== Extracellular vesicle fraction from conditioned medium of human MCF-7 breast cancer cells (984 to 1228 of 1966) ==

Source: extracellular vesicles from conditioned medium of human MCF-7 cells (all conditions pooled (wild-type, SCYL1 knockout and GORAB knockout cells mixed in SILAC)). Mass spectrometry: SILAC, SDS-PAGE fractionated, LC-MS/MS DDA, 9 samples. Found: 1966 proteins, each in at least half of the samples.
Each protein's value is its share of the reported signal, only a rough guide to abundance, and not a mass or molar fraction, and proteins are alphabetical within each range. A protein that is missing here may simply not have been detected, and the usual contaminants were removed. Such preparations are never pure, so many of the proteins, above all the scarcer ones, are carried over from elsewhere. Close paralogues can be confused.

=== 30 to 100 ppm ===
Gene name,Protein,Annotated in
ADSS2,Adenylosuccinate synthetase isozyme 2,cytoplasm and mitochondrion
AHSA1,Activator of 90 kDa heat shock protein ATPase homolog 1,cytoplasm and cytosol
AP1S1,AP-1 complex subunit sigma-1A,Golgi and cytoplasmic vesicle membrane
AQR,RNA helicase aquarius,nucleus and nucleoplasm
ARHGAP35,Rho GTPase-activating protein 35,cytoplasm and cytoskeleton
ATP6AP2,Renin receptor,endoplasmic reticulum and lysosome
CCT6B,T-complex protein 1 subunit zeta-2,cytoplasm
CDK1,Cyclin-dependent kinase 1,nucleus and cytoplasm
CLNS1A,Methylosome subunit pICln,cytoplasm and cytosol
DPYSL2,Dihydropyrimidinase-related protein 2,cytoplasm and cytosol
DYNLL1,"Dynein light chain 1, cytoplasmic",cytoplasm and cytoskeleton
ECE1,Endothelin-converting enzyme 1,cell membrane
EIF5,Eukaryotic translation initiation factor 5,cytoplasm
FAM234A,Protein FAM234A,membrane
FKBP15,FK506-binding protein 15,cytoplasm and cell projection
GTF3C1,General transcription factor 3C polypeptide 1,nucleus
H2AC21,Histone H2A type 2-B,nucleus and chromosome
HNRNPAB,Heterogeneous nuclear ribonucleoprotein A/B,nucleus and cytoplasm
L1CAM,Neural cell adhesion molecule L1,cell membrane and cell projection
MAT2B,Methionine adenosyltransferase 2 subunit beta,
MYL6,Myosin light polypeptide 6,
MYO5C,Unconventional myosin-Vc,
NBEA,Neurobeachin,cytoplasm and membrane
NCBP1,Nuclear cap-binding protein subunit 1,nucleus and cytoplasm
NIF3L1,NIF3-like protein 1,cytoplasm and nucleus
NLN,"Neurolysin, mitochondrial",mitochondrion and cytoplasm
NPM3,Nucleoplasmin-3,nucleus and nucleolus
NUDCD1,NudC domain-containing protein 1,cytoplasm and nucleus
PCMT1,Protein-L-isoaspartate(D-aspartate) O-methyltransferase,cytoplasm and cytosol
PFN1,Profilin-1,cytoplasm and cytoskeleton
PGP,Glycerol-3-phosphate phosphatase,
PPP1R7,Protein phosphatase 1 regulatory subunit 7,nucleus
PRKCI,Protein kinase C iota type,cytoplasm and membrane
PTMA,Prothymosin alpha,nucleus
RAB8A,Ras-related protein Rab-8A,cell membrane and Golgi
RANBP1,Ran-specific GTPase-activating protein,
RPS15A,Small ribosomal subunit protein uS8,cytoplasm and nucleus
RPS27,Small ribosomal subunit protein eS27,cytoplasm and nucleus
S100A13,Protein S100-A13,cytoplasm and secreted
SCARB1,Scavenger receptor class B member 1,cell membrane and membrane
SCRN1,Secernin-1,cytoplasm
SEMA4D,Semaphorin-4D,cell membrane
SIN3A,Paired amphipathic helix protein Sin3a,nucleus and nucleolus
SLC29A1,Equilibrative nucleoside transporter 1,basolateral cell membrane and apical cell membrane
SLC7A1,High affinity cationic amino acid transporter 1,cell membrane
SMARCA4,SWI/SNF-related matrix-associated actin-dependent regulator of chromatin subfamily A member 4,nucleus
SSH3,Protein phosphatase Slingshot homolog 3,cytoplasm and cytoskeleton
SULF1,Extracellular sulfatase Sulf-1,endoplasmic reticulum and Golgi
TP53BP1,TP53-binding protein 1,nucleus and chromosome
TSG101,Tumor susceptibility gene 101 protein,cytoplasm and early endosome membrane
TSPAN15,Tetraspanin-15,cell membrane and late endosome membrane
TXNL1,Thioredoxin-like protein 1,cytoplasm and nucleus
VAV2,Guanine nucleotide exchange factor VAV2,
XRN2,5'-3' exoribonuclease 2,nucleus and nucleolus

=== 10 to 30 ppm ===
Symbol,Description,Annotated in
AAMP,Angio-associated migratory cell protein,cell membrane and cytoplasm
ABCF1,ATP-binding cassette sub-family F member 1,cytoplasm and nucleus
ACBD3,Golgi resident protein GCP60,Golgi and mitochondrion
ACTL6A,Actin-like protein 6A,nucleus
ACY1,Aminoacylase-1,cytoplasm
ADAMTS13,A disintegrin and metalloproteinase with thrombospondin motifs 13,secreted
ADAR,Double-stranded RNA-specific adenosine deaminase,cytoplasm and nucleus
ADNP,Activity-dependent neuroprotector homeobox protein,nucleus and chromosome
ADSL,Adenylosuccinate lyase,
AGA,N(4)-(beta-N-acetylglucosaminyl)-L-asparaginase,lysosome
AIMP2,Aminoacyl tRNA synthase complex-interacting multifunctional protein 2,cytoplasm and cytosol
AKR1A1,Aldo-keto reductase family 1 member A1,cytoplasm and cytosol
AKR1C2/AKR1C1,Aldo-keto reductase family 1 member C2,cytoplasm and cytosol
AKR7A2,Aflatoxin B1 aldehyde reductase member 2,mitochondrion and Golgi
ALAD,Delta-aminolevulinic acid dehydratase,cytoplasm and cytosol
ALDH16A1,Aldehyde dehydrogenase family 16 member A1,
AMIGO2,Amphoterin-induced protein 2,cell membrane and nucleus
ANKFY1,Rabankyrin-5,cytoplasm and endosome membrane
ANKRD28,Serine/threonine-protein phosphatase 6 regulatory ankyrin repeat subunit A,nucleus and nucleoplasm
ANXA6,Annexin A6,cytoplasm and melanosome
AP1M1,AP-1 complex subunit mu-1,Golgi and cytoplasmic vesicle
API5,Apoptosis inhibitor 5,nucleus and cytoplasm
ARF6,ADP-ribosylation factor 6,cytoplasm and cytosol
ARID1A,AT-rich interactive domain-containing protein 1A,nucleus
ARPC1A,Actin-related protein 2/3 complex subunit 1A,cytoplasm and cytoskeleton
ARPC5L,Actin-related protein 2/3 complex subunit 5-like protein,cytoplasm and cytoskeleton
ASAH1,Acid ceramidase,lysosome and secreted
ATP1B1,Sodium/potassium-transporting ATPase subunit beta-1,cell membrane and apical cell membrane
BAG3,BAG family molecular chaperone regulator 3,nucleus and cytoplasm
BCAP31,B-cell receptor-associated protein 31,endoplasmic reticulum
BPTF,Nucleosome-remodeling factor subunit BPTF,cytoplasm and nucleus
CAPRIN1,Caprin-1,cytoplasm and cytoplasmic ribonucleoprotein granule
CBX3,Chromobox protein homolog 3,nucleus
CFB,Complement factor B,secreted and cell surface
CHMP4A,Charged multivesicular body protein 4a,cytoplasmic vesicle membrane and late endosome membrane
CHMP4B,Charged multivesicular body protein 4b,cytoplasm and cytosol
CNTN1,Contactin-1,cell membrane
COL11A1,Collagen alpha-1(XI) chain,secreted and extracellular space
COL1A2,Collagen alpha-2(I) chain,secreted and extracellular space
COPS2,COP9 signalosome complex subunit 2,cytoplasm and nucleus
COPS5,COP9 signalosome complex subunit 5,cytoplasm and cytosol
COPS6,COP9 signalosome complex subunit 6,nucleus and cytoplasm
COPZ1,Coatomer subunit zeta-1,cytoplasm and Golgi
CREG1,Protein CREG1,secreted
CS,"Citrate synthase, mitochondrial",mitochondrion
CTPS1,CTP synthase 1,cytoplasm and cytosol
CYFIP2,Cytoplasmic FMR1-interacting protein 2,cytoplasm and nucleus
DCPS,m7GpppX diphosphatase,cytoplasm and nucleus
DCTN2,Dynactin subunit 2,cytoplasm and cytoskeleton
DDX42,ATP-dependent RNA helicase DDX42,cytoplasm and nucleus
DIP2A,Disco-interacting protein 2 homolog A,cell membrane and mitochondrion
DIS3,Exosome complex exonuclease RRP44,cytoplasm and nucleus
DNAJA1,DnaJ homolog subfamily A member 1,membrane and cytoplasm
DNAJC5,DnaJ homolog subfamily C member 5,cytoplasm and cytosol
DPP9,Dipeptidyl peptidase 9,cytoplasm and cytosol
DSTN,Destrin,
ECH1,"Delta(3,5)-Delta(2,4)-dienoyl-CoA isomerase, mitochondrial",mitochondrion and peroxisome
ECI1,"Enoyl-CoA delta isomerase 1, mitochondrial",mitochondrion
EDC4,Enhancer of mRNA-decapping protein 4,cytoplasm and p-body
EFL1,Elongation factor-like GTPase 1,
EIF2S2,Eukaryotic translation initiation factor 2 subunit 2,cytoplasm and cytosol
EIF3D,Eukaryotic translation initiation factor 3 subunit D,cytoplasm
EIF3M,Eukaryotic translation initiation factor 3 subunit M,cytoplasm
EIF4A2,Eukaryotic initiation factor 4A-II,
EIF4B,Eukaryotic translation initiation factor 4B,
EIF5A/EIF5AL1/EIF5A2,Eukaryotic translation initiation factor 5A-1,cytoplasm and nucleus
EML2,Echinoderm microtubule-associated protein-like 2,cytoplasm and cytoskeleton
ERP29,Endoplasmic reticulum resident protein 29,endoplasmic reticulum and melanosome
ERP44,Endoplasmic reticulum resident protein 44,endoplasmic reticulum
F10,Coagulation factor X,secreted
FEN1,Flap endonuclease 1,nucleus and nucleolus
FOCAD,Focadhesin,cell junction and focal adhesion
FRYL,Protein furry homolog-like,
FTO,Alpha-ketoglutarate-dependent dioxygenase FTO,nucleus and cytoplasm
GAN,Gigaxonin,cytoplasm and cytoskeleton
GBE1,"1,4-alpha-glucan-branching enzyme",
GCLC,Glutamate--cysteine ligase catalytic subunit,
GFRA1,GDNF family receptor alpha-1,cell membrane and Golgi
GLA,Alpha-galactosidase A,lysosome
GLUL,Glutamine synthetase,cytoplasm and cytosol
GM2A,Ganglioside GM2 activator,lysosome
GNAQ,Guanine nucleotide-binding protein G(q) subunit alpha,cell membrane and Golgi
GNPNAT1,Glucosamine 6-phosphate N-acetyltransferase,Golgi and endosome membrane
GOLGA4,Golgin subfamily A member 4,cytoplasm and Golgi
GOLGB1,Golgin subfamily B member 1,Golgi
GPHN,Gephyrin,postsynaptic cell membrane and cell membrane
GPS1,COP9 signalosome complex subunit 1,cytoplasm and nucleus
GYG1,Glycogenin-1,cytoplasm and nucleus
HERC4,Probable E3 ubiquitin-protein ligase HERC4,cytoplasm and cytosol
HLA-A,"HLA class I histocompatibility antigen, A alpha chain",cell membrane and endoplasmic reticulum
HLA-C,"HLA class I histocompatibility antigen, C alpha chain",cell membrane and endoplasmic reticulum
HNRNPA3,Heterogeneous nuclear ribonucleoprotein A3,nucleus
HNRNPR,Heterogeneous nuclear ribonucleoprotein R,nucleus and microsome
HSD17B10,3-hydroxyacyl-CoA dehydrogenase type-2,mitochondrion
HSPA9,"Stress-70 protein, mitochondrial",mitochondrion and nucleus
ICOSLG,ICOS ligand,cell membrane
INF2,Inverted formin-2,cytoplasm and perinuclear region
INPPL1,"Phosphatidylinositol 3,4,5-trisphosphate 5-phosphatase 2",cytoplasm and cytosol
ITM2B,Integral membrane protein 2B,Golgi and cell membrane
LANCL1,Glutathione S-transferase LANCL1,cytoplasm and cell membrane
LEO1,RNA polymerase-associated protein LEO1,nucleus
LIN7C,Protein lin-7 homolog C,cell membrane and basolateral cell membrane
LRP6,Low-density lipoprotein receptor-related protein 6,cell membrane and endoplasmic reticulum
LRRC47,Leucine-rich repeat-containing protein 47,
MAGOHB,Protein mago nashi homolog 2,nucleus
MED23,Mediator of RNA polymerase II transcription subunit 23,nucleus
MEGF8,Multiple epidermal growth factor-like domains protein 8,membrane
MIF,Macrophage migration inhibitory factor,secreted and cytoplasm
MINPP1,Multiple inositol polyphosphate phosphatase 1,endoplasmic reticulum and secreted
MMS19,MMS19 nucleotide excision repair protein homolog,nucleus and cytoplasm
MRC2,C-type mannose receptor 2,membrane
MRTO4,mRNA turnover protein 4 homolog,nucleus and nucleolus
MVD,Diphosphomevalonate decarboxylase,cytoplasm
MVP,Major vault protein,cytoplasm and nucleus
MYBBP1A,Myb-binding protein 1A,cytoplasm and nucleus
MYO1B,Unconventional myosin-Ib,
MYO1D,Unconventional myosin-Id,cytoplasm and perikaryon
NAA10,N-alpha-acetyltransferase 10,cytoplasm and nucleus
NBEAL2,Neurobeachin-like protein 2,endoplasmic reticulum
NME3,Nucleoside diphosphate kinase 3,mitochondrion and cytoplasm
NOL3,Nucleolar protein 3,nucleus and nucleolus
NTN1,Netrin-1,secreted and cytoplasm
NUCKS1,Nuclear ubiquitous casein and cyclin-dependent kinase substrate 1,nucleus and chromosome
NUP210,Nuclear pore membrane glycoprotein 210,nucleus and nuclear pore complex
OLFML3,Olfactomedin-like protein 3,secreted
PCBP1,Poly(rC)-binding protein 1,nucleus and cytoplasm
PCBP2/PCBP3,Poly(rC)-binding protein 2,nucleus and cytoplasm
PEBP1,Phosphatidylethanolamine-binding protein 1,cytoplasm
PGLS,6-phosphogluconolactonase,cytoplasm
PPCS,Phosphopantothenate--cysteine ligase,
PPP1CB,Serine/threonine-protein phosphatase PP1-beta catalytic subunit,cytoplasm and nucleus
PPP2R2A,Serine/threonine-protein phosphatase 2A 55 kDa regulatory subunit B alpha isoform,
PPP2R5D,Serine/threonine-protein phosphatase 2A 56 kDa regulatory subunit delta isoform,cytoplasm and nucleus
PRKACA/PRKACB,cAMP-dependent protein kinase catalytic subunit alpha,cytoplasm and cell membrane
PRSS8,Prostasin,cell membrane and secreted
QSOX2,Sulfhydryl oxidase 2,membrane and secreted
RAB14,Ras-related protein Rab-14,recycling endosome and early endosome membrane
RAB22A,Ras-related protein Rab-22A,endosome membrane and cell membrane
RAB2A,Ras-related protein Rab-2A,endoplasmic reticulum and melanosome
RABL6,Rab-like protein 6,cytoplasm and nucleus
RALA,Ras-related protein Ral-A,cell membrane and cleavage furrow
RAP2B,Ras-related protein Rap-2b,recycling endosome membrane
RCC1,Regulator of chromosome condensation,nucleus and chromosome
RPL18A,Large ribosomal subunit protein eL20,cytoplasm
RPL22,Large ribosomal subunit protein eL22,cytoplasm
RPL23,Large ribosomal subunit protein uL14,cytoplasm
RPL26/RPL26L1,Large ribosomal subunit protein uL24,cytoplasm
RPL27A,Large ribosomal subunit protein uL15,cytoplasm
RPL29,Large ribosomal subunit protein eL29,cytoplasm
RPL30,Large ribosomal subunit protein eL30,cytoplasm
RPL34,Large ribosomal subunit protein eL34,cytoplasm and cytosol
RPL35,Large ribosomal subunit protein uL29,cytoplasm
RPL35A,Large ribosomal subunit protein eL33,cytoplasm
RPS15,Small ribosomal subunit protein uS19,cytoplasm
RPS29,Small ribosomal subunit protein uS14,cytoplasm and cytosol
RRAS2,Ras-related protein R-Ras2,cell membrane and Golgi
RRM2,Ribonucleoside-diphosphate reductase subunit M2,cytoplasm and nucleus
RTN3,Reticulon-3,endoplasmic reticulum and Golgi
RTN4RL1,Reticulon-4 receptor-like 1,cell membrane and membrane raft
S100P,Protein S100-P,nucleus and cytoplasm
SAE1,SUMO-activating enzyme subunit 1,nucleus
SEC24D,Protein transport protein Sec24D,cytoplasmic vesicle and copii-coated vesicle membrane
SEPHS1,"Selenide, water dikinase 1",cell membrane and nucleus
SLC6A6,Sodium- and chloride-dependent taurine transporter,cell membrane
SNX2,Sorting nexin-2,early endosome membrane and cell projection
SNX27,Sorting nexin-27,early endosome membrane and cytoplasm
SPARC,SPARC,secreted and extracellular space
SRP14,Signal recognition particle 14 kDa protein,cytoplasm
SRSF3,Serine/arginine-rich splicing factor 3,nucleus and cytoplasm
SSBP1,"Single-stranded DNA-binding protein, mitochondrial",mitochondrion
STAG1,Cohesin subunit SA-1,nucleus and chromosome
STC1,Stanniocalcin-1,secreted
SWAP70,Switch-associated protein 70,cytoplasm and cell membrane
SYMPK,Symplekin,cytoplasm and cytoskeleton
SYNGR2,Synaptogyrin-2,cytoplasmic vesicle membrane and cytoplasmic vesicle
TAOK3,Serine/threonine-protein kinase TAO3,cytoplasm and cell membrane
TATDN1,Deoxyribonuclease TATDN1,nucleus
THBS4,Thrombospondin-4,endoplasmic reticulum and sarcoplasmic reticulum
TNPO2,Transportin-2,cytoplasm and nucleus
TPBG,Trophoblast glycoprotein,cell membrane
TWF1,Twinfilin-1,cytoplasm and cytoskeleton
TXLNG,Gamma-taxilin,nucleus and cytoplasm
U2AF1,Splicing factor U2AF 35 kDa subunit,nucleus
UBQLN4,Ubiquilin-4,nucleus and cytoplasm
UCHL5,Ubiquitin carboxyl-terminal hydrolase isozyme L5,cytoplasm and nucleus
ULBP2,UL16-binding protein 2,cell membrane and endoplasmic reticulum
USP39,Ubiquitin carboxyl-terminal hydrolase 39,nucleus
VASP,Vasodilator-stimulated phosphoprotein,cytoplasm and cytoskeleton
VNN2,Pantetheine hydrolase VNN2,cell membrane
VPS28,Vacuolar protein sorting-associated protein 28 homolog,cell membrane and late endosome membrane
WDR77,Methylosome protein WDR77,nucleus and cytoplasm